# Chromodomain-helicase-DNA-binding protein 7 (CHD7), Gallus gallus

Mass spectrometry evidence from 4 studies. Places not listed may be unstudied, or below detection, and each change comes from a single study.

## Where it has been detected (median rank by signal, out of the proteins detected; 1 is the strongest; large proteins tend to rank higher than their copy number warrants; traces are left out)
- midbrain  no. 1600 of 5800 (1 study)
- DT40 cells  no. 3100 of 6100 (1 study)
- chondrogenic micromass culture  no. 3300 of 5900 (1 study)

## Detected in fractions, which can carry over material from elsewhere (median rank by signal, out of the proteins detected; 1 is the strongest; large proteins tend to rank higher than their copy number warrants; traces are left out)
- DT40 cells, chromatin  no. 1600 of 5700 (1 study)

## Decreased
- chondrogenic micromass cultures from chicken embryonic limb bud chondroprogenitor cells; day 6 vs day 1 of chondrogenic culture: 2.9-fold (n=3)